Mus musculus Ogdhl (2-oxoglutarate dehydrogenase-like, mitochondrial)

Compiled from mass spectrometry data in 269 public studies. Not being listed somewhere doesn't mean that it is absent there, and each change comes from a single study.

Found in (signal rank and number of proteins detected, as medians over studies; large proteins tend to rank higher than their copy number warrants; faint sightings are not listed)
  heart infarct border zone — #140 of 2900 (1 study)
  thalamus — #320 of 8800 (1 study)
  Purkinje cells — #200 of 2600 (1 study)
  mixed forebrain culture — #230 of 3300 (1 study)
  MII oocytes — #180 of 1800 (2 studies, 90 to 260)
  midbrain — #310 of 5100 (1 study)
  mini-oocytes — #340 of 6000 (1 study)
  olfactory bulb — #270 of 3600 (3 studies, 230 to 640)
  left ventricle — #320 of 4800 (3 studies, 180 to 330)
  right ventricle — #330 of 4900 (3 studies, 190 to 340)
  heart — #300 of 3500 (26 studies, middle half 220 to 370)
  full-grown oocytes — #340 of 4200 (1 study)
  prefrontal cortex — #390 of 5600 (4 studies, 160 to 580)
  cerebral cortex — #410 of 5600 (8 studies, middle half 340 to 530)
  brain — #400 of 5300 (30 studies, middle half 260 to 600)
  striatum — #370 of 4600 (8 studies, middle half 350 to 460)
  dentate gyrus — #380 of 4700 (1 study)
  medial prefrontal cortex — #280 of 2400 (1 study)
  oocytes and preimplantation embryos — #290 of 2600 (1 study)
  reprogrammed hepatocytes — #380 of 3800 (1 study)
  cardiomyocytes — #230 of 1400 (2 studies, 180 to 280)
  astrocytes — #520 of 6200 (1 study)
  hypothalamus — #540 of 6200 (4 studies, 440 to 600)
  hippocampus — #470 of 4100 (26 studies, middle half 370 to 640)
  pancreatic islets — #540 of 5500 (5 studies, 380 to 820)
  cerebellum — #430 of 3300 (8 studies, middle half 290 to 510)
  MIN6 cells — #580 of 5600 (2 studies, 430 to 740)
  cortex — #540 of 4200 (3 studies, 370 to 2200)
  forebrain — #570 of 4700 (2 studies, 560 to 580)
  NSC-34 cells — #680 of 6300 (1 study)
  cultured hippocampal neurons — #620 of 4400 (1 study)
  KP-1 cells — #600 of 3600 (1 study)
  oocytes — #390 of 1500 (5 studies, 160 to 610)
  motor cortex — #460 of 2100 (1 study)
  retina — #490 of 2300 (9 studies, middle half 320 to 910)
  cortical cultures (Mus musculus with Human alphaherpesvirus 1) — #670 of 4100 (1 study)
  cortical cultures — #740 of 4200 (1 study)
  LLC cells — #870 of 5500 (1 study)
  KPK cells — #740 of 3700 (1 study)
  podocytes — #1100 of 7400 (1 study)
  gonadal white adipocytes — #1100 of 7600 (1 study)
  primary neurons — #1200 of 9200 (1 study)
  tendon — #640 of 2300 (1 study)
  cortical neurons — #1000 of 5400 (6 studies, 600 to 1800)
  CGR8 cells — #1100 of 6000 (1 study)
  spermatogonia — #970 of 4600 (1 study)
  cortical astrocytes — #1200 of 6500 (1 study)
  cortico-hippocampal neurons — #1000 of 4000 (1 study)
  small intestine epithelium — #1100 of 4900 (1 study)
  gastruloids — #1200 of 5000 (1 study)
  blastocyst — #920 of 2800 (2 studies, 480 to 1400)
  AML12 cells — #1100 of 4100 (1 study)
  testis — #1400 of 5900 (5 studies, 620 to 2900)
  BV-2 cells — #1300 of 5300 (2 studies, 1100 to 1500)
  brain endothelial cells — #1300 of 4900 (4 studies, 740 to 1700)
  hippocampal neurons — #1700 of 7300 (2 studies, 1100 to 2300)
  ML-1 cells — #1700 of 7000 (1 study)
  pluripotent stem cells — #1700 of 7000 (1 study)
  sperm — #1400 of 4600 (2 studies, 1100 to 1700)
  NIH-3T3 cells — #1500 of 5400 (2 studies)
  anterior presomitic mesoderm — #1800 of 7500 (1 study)
  embryo — #1600 of 5700 (1 study)
  somites — #1900 of 7500 (1 study)
  posterior presomitic mesoderm — #1900 of 7400 (1 study)
  left atrium — #1700 of 5500 (1 study)
  retinal progenitor cells — #1600 of 4700 (1 study)
  hippocampal slice culture — #940 of 1700 (1 study)
  lung fibroblasts — #1900 of 7100 (1 study)
  TtT/GF cells — #1200 of 2000 (1 study)
  circle of Willis — #1700 of 4000 (1 study)
  embryonic stem cells — #1900 of 4900 (15 studies, middle half 980 to 2100)
  kidney — #2200 of 6200 (10 studies, middle half 1500 to 2800)
  spleen — #2500 of 8300 (3 studies, 1900 to 3400)
  3T3-L1 adipocytes — #1500 of 3000 (1 study)
  embryonic cerebral cortex — #2300 of 6200 (2 studies, 2000 to 2500)
  intestinal epithelial cells — #2500 of 7300 (1 study)
  spinal cord stem cell cultures — #2100 of 4900 (1 study)
  pulmonary artery smooth muscle cells — #1400 of 2200 (1 study)
  N9 microglia — #2400 of 6300 (1 study)
  intestine — #2700 of 7800 (2 studies, 2600 to 2800)
  embryonic fibroblasts — #2500 of 6400 (7 studies, 880 to 4500)
  brown adipose tissue — #1900 of 3500 (2 studies, 120 to 3700)
  stomach — #2900 of 7700 (3 studies, 680 to 3300)
  right atrium — #2500 of 5500 (1 study)
  head — #2700 of 5800 (1 study)
  kidney tubules — #2700 of 6100 (2 studies, 2700 to 2800)
  NCU10K cells — #2200 of 3600 (1 study)
  neocortex — #2700 of 5100 (1 study)
  large intestine — #3300 of 7300 (1 study)
  forearm bone — #3200 of 6400 (1 study)
  fibroblasts — #3600 of 7900 (1 study)
  thoracic aorta — #3700 of 7900 (1 study)
  skin fibroblasts — #3000 of 5400 (1 study)
  pancreatic epithelial cells — #3100 of 5400 (1 study)
  Pfa1 cells — #2700 of 4100 (1 study)
  neural progenitor cells — #3400 of 6300 (1 study)
  pelvis — #3400 of 6100 (1 study)
  microglia — #3200 of 5200 (3 studies, 1600 to 3400)
  cancer-associated fibroblasts — #3400 of 5500 (1 study)
  primary myoblasts — #3700 of 6000 (1 study)
  spinal cord neural stem cells — #3600 of 5400 (1 study)
  femur — #4200 of 6200 (1 study)
  gonadal adipose tissue — #4400 of 6400 (1 study)
  glomeruli — #6500 of 9700 (1 study)

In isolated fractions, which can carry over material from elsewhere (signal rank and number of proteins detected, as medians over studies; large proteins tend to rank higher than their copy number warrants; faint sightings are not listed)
  striatum, synaptosomes — #200 of 7800 (1 study)
  cerebral cortex, synaptoneurosomes — #220 of 8600 (1 study)
  brain, mitochondria — #120 of 2400 (3 studies, 110 to 140)
  cerebral cortex, synaptic fraction — #110 of 1700 (1 study)
  heart left ventricle, soluble fraction — #180 of 3800 (1 study)
  spinal cord, insoluble fraction — #290 of 3800 (1 study)
  cerebral cortex, synaptic membranes — #170 of 1100 (1 study)
  heart, mitochondria — #190 of 1200 (8 studies, middle half 140 to 230)
  brain and spinal cord, myelin — #360 of 4400 (1 study)
  cerebral cortex, synaptosomes — #500 of 8100 (1 study)
  hippocampus, autophagic vesicles — #240 of 1800 (1 study)
  brain, synaptoneurosomes — #370 of 4300 (1 study)
  forebrain, integral membranes — #260 of 1900 (1 study)
  frontal cortex, synaptosomes — #440 of 2800 (1 study)
  inferior colliculus, synaptosome-enriched P2 fraction — #600 of 4700 (1 study)
  hippocampus, synaptosomes — #510 of 3100 (3 studies, 150 to 640)
  hippocampus, P2 membrane fraction — #520 of 2900 (1 study)
  embryonic fibroblasts, membranes — #600 of 3700 (1 study)
  heart, membranes — #510 of 2700 (1 study)
  cortical neuron soma, soma — #1000 of 5800 (1 study)
  stem cells, chromatin — #1100 of 4600 (1 study)
  pancreas, soluble fraction — #1000 of 4000 (1 study)
  gonadal white adipocytes, culture medium — #1400 of 6900 (1 study)
  embryonic stem cells, nucleus — #1100 of 4200 (1 study)
  primary myoblasts, cytoplasm — #1200 of 3800 (1 study)
  cerebral cortex, cytosol — #1900 of 8200 (1 study)
  hippocampus, cytosol — #2100 of 7800 (1 study)

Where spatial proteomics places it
  mitochondrion — cortical neurons, primary neurons

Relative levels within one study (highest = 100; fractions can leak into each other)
  right ventricle 100, left ventricle 93, left atrium 3, right atrium 1
  brain 100, kidney 41, liver 38
  BV-2 cells 100, microglia 11, cultured microglia 2
  brain 100, liver 21, kidney 17
  heart 100, brain 44, large intestine 2, stomach 2, down to gonadal adipose tissue 1

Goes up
  Lactobacillus reuteri lysate vs untreated, day 8 of differentiation, in 3T3-L1 adipocytes differentiated in culture: 2-fold (n=4)
  4 weeks vs 1 week of age, in brain of C57BL/6J mice: 3.3-fold (n=9)
  Psme3 siRNA vs control luciferase siRNA, in mouse C2C12 myoblast cells: 1.7-fold (n=2)
  CYLD-deficient vs wild-type, day 3 of reprogramming, in mouse embryonic fibroblasts and early iPSC colonies during reprogramming with Yamanaka factors: 4.3-fold (n=3)
  CYLD-deficient vs wild-type, day 4 of reprogramming, in mouse embryonic fibroblasts and early iPSC colonies during reprogramming with Yamanaka factors: 2.1-fold (n=3)
  mTOR inhibitor (24 h) vs untreated, in mouse E14 embryonic stem cells: 2.1-fold (n=3)
  mTOR inhibitor (48 h) vs untreated, in mouse E14 embryonic stem cells: 2-fold (n=3)
  50 nM rapamycin (40 h) vs DMSO in control cells, in mouse EPP2 pancreatic cancer cells with doxycycline-induced Cas9: 1.6-fold (n=5)
  Ctu1 knockout vs control, both with 50 nM rapamycin, in mouse EPP2 pancreatic cancer cells with doxycycline-induced Cas9: 1.8-fold (n=5)
  Elp3 knockout vs control, both with 50 nM rapamycin, in mouse EPP2 pancreatic cancer cells with doxycycline-induced Cas9: 1.6-fold (n=5)
  50 nM rapamycin (40 h) vs DMSO in Ctu1 knockout cells, in mouse EPP2 pancreatic cancer cells with doxycycline-induced Cas9: 2.4-fold (n=5)
  50 nM rapamycin (40 h) vs DMSO in Elp3 knockout cells, in mouse EPP2 pancreatic cancer cells with doxycycline-induced Cas9: 2.2-fold (n=5)
  Clpp knockout vs wild type, in heart mitochondria isolated from 17-week-old mice: 1.5-fold (n=3)
  32 °C vs 37 °C, both in 350 mOsm/l medium, in quiescent primary lung fibroblasts from mice, grown to confluence in culture: 1.4-fold (n=2)
  Mfn2 knockout vs control, at 8 weeks, in YFP-high sorted Purkinje neurons of mice: 1.5-fold (n=3)

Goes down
  day 3 vs day 0 of reprogramming, wild-type, in mouse embryonic fibroblasts and early iPSC colonies during reprogramming with Yamanaka factors: 2.9-fold (n=3)
  day 3 vs day 0 of reprogramming, CYLD-deficient, in mouse embryonic fibroblasts and early iPSC colonies during reprogramming with Yamanaka factors: 1.6-fold (n=3)
  48 h of epiblast-like cell induction vs untreated, in mouse embryonic stem cells (E14TG2a) differentiated towards epiblast-like cells: 1.8-fold (n=4)
  serum/LIF steady state vs 2iL ground state, in mouse E14Tg2a embryonic stem cells: 2.2-fold (n=3)
  2iL to serum/LIF for 3 days vs 2iL, in mouse E14Tg2a embryonic stem cells: 1.7-fold (n=3)
  48 h vs 0 h, in mouse embryonic stem cell-derived gastruloids: 1.6-fold (n=3)
  heterozygous Chchd10 mutant knock-in vs wild type, in heart tissue of mice: 1.8-fold (n=4)
  Polrmt knockout vs control, in Percoll-purified mitochondria from hearts of mice: 1.5-fold (n=9)
  Lrpprc knockout vs control at 7 weeks of age, in Percoll-purified mitochondria from hearts of mice: 1.5-fold (n=4)
  Barth syndrome model vs wild type, both given solvent, in heart tissue of mice: 7.5-fold (n=3)
  AAV wild-type Rbm20 vs PBS, in wild-type mice, in hearts of mice: 1.6-fold (n=4)
  Rbm20-R636Q homozygous (DCM) vs wild type, both given PBS, in hearts of mice: 4.1-fold (n=4)
  Rbm20 P635L knock-in vs wild type, in NP-40 soluble fraction of left ventricles of 14-17 week old mice: 3.5-fold (n=6)
  Rbm20 R636Q knock-in vs wild type, in NP-40 soluble fraction of left ventricles of 14-17 week old mice: 4.2-fold (n=6)
  wild-type Citrobacter rodentium infection vs uninfected, in intestinal epithelial cells isolated from the colon of mice: 1.6-fold (n=2)
  liver-specific Uox knockout vs control, in kidney of mice with hepatocyte-specific Uox deletion and control mice: 1.7-fold (n=6)
  Slc33a1 knockout with empty vector vs Slc33a1 cDNA add-back, in Slc33a1 knockout KPK mouse lung cancer cells: 1.7-fold (n=3)
  high-fat diet, L-NAME and chronic hypoxia vs standard chow diet, in left ventricle of adult mice: 2.3-fold (n=5)
  chronic hypoxia added to high-fat diet and L-NAME vs high-fat diet and L-NAME alone, in left ventricle of adult mice: 1.5-fold (n=5)
  low arginine vs normal arginine medium, both with DMSO, in mouse MBEC4 brain microvascular endothelial cells: 1.8-fold (n=3)
  GCN2iB vs DMSO, in normal arginine medium, in mouse MBEC4 brain microvascular endothelial cells: 1.5-fold (n=3)
  day 21 vs day 7 of osteogenic differentiation, in matrix vesicles isolated from extracellular matrix of MC3T3-E1 mouse osteoblast cultures: 1.4-fold (n=3)
  Ndufs4 knockout vs non-targeting control, in allograft tumors of mouse melanoma cells grown in C57BL/6 mice: 1.4-fold (n=4)
  high-fat diet, L-NAME and chronic hypoxia vs standard chow diet, in right ventricle of adult mice: 2.1-fold (n=4)

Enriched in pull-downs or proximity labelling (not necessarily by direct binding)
  BIN1 isoform 1-TurboID vs cytosolic TurboID proximity labeling, in streptavidin pull-downs of TurboID-biotinylated proteins from mouse N2a neuroblastoma cells stably expressing TurboID, labelled with 50 µM biotin for 30 min: 2.1-fold (n=3)

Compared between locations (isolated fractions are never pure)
  MDVs vs parental mitochondria, PINK1 wild-type, in Mus musculus brain: 3.7-fold lower (n=3)
  MDVs vs parental mitochondria, PINK1 knockout, in Mus musculus brain: 3.2-fold lower (n=3)
  brain capillary fraction vs whole brain lysate, in Mus musculus: 2.7-fold lower (n=4)
  isolated brain endothelial cells vs full brain tissue, in Mus musculus: 3.8-fold lower (n=4)
  kidney vs brain, in Mus musculus: 2.5-fold lower (n=2)
  kidney vs brain, in Mus musculus: 6.2-fold lower (n=2)
  left atrium vs left ventricle, in heart tissue of mice: 29-fold lower (n=3)
  liver vs brain, in Mus musculus: 2.6-fold lower (n=2)
  liver vs brain, in Mus musculus: 4.8-fold lower (n=2)
  right atrium vs right ventricle, in heart tissue of mice: 73-fold lower (n=3)